Title: Adenylate cyclase type 10 (ADCY10) in Homo sapiens

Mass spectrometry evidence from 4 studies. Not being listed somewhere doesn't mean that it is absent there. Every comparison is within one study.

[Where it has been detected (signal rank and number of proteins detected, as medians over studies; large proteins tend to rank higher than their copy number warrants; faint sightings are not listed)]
* chorionic villi — #690 of 1500 (1 study)
* soleus muscle — #3100 of 5800 (1 study)
* HaCaT cells (Homo sapiens with Human alphaherpesvirus 1) — #3500 of 5800 (1 study)
* HaCaT cells — #3500 of 5800 (1 study)

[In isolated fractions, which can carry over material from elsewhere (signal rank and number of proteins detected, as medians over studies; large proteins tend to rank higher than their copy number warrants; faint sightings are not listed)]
* MCF-12F cells, mitochondria — #480 of 2100 (1 study)
* T47D cells, mitochondria — #580 of 2100 (1 study)
* MDA-MB-231 cells, mitochondria — #620 of 2100 (1 study)